**SV2C, Synaptic vesicle glycoprotein 2C, Homo sapiens [Q496J9]**

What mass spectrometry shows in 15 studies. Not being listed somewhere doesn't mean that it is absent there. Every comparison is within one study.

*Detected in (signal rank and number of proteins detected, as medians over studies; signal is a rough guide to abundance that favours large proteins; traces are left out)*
substantia nigra | #1800 of 5000 (2 studies, 1400 to 2100)
iPSC-derived neurons | #3300 of 7500 (2 studies, 2200 to 4300)
brainstem | #2700 of 4000 (1 study)
prefrontal cortex | #4300 of 8500 (1 study)
white matter | #4600 of 6900 (1 study)
Mast97 cells | #5400 of 8700 (1 study)
SH-SY5Y cells | #5300 of 8500 (2 studies, 5000 to 5600)
KCNR cells | #5700 of 8700 (1 study)
iPSC-derived dopaminergic neurons | #5900 of 8800 (1 study)

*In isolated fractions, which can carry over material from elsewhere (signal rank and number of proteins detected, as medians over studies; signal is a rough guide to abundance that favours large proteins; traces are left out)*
iPSC-derived motor neurons, synaptosomes | #830 of 3300 (1 study)

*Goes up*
human neural stem cells differentiated in culture for 14 days vs human neural stem cells in culture | 14 days of differentiation (PBS) vs undifferentiated | quantified only in PBS (n=3)
human hiPSC-derived Ngn2-induced neurons vs human hiPSCs | Ngn2-induced neurons (18 days) vs hiPSCs | quantified only in iN neurons (n=2)
human iPSC-derived NGN2-induced glial-free excitatory neurons (igNeurons) differentiated from iPSCs | 9 days of differentiation vs undifferentiated iPSCs | quantified only in Day 9 (n=3)
human iPSC-derived NGN2-induced glial-free excitatory neurons (igNeurons) differentiated from iPSCs | day 40 neurons vs undifferentiated iPSCs | quantified only in Day 40 (n=3)

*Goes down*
left ventricular myocardium of adult women | non-peripartum cardiomyopathy vs healthy donors | 2.3× (n=4)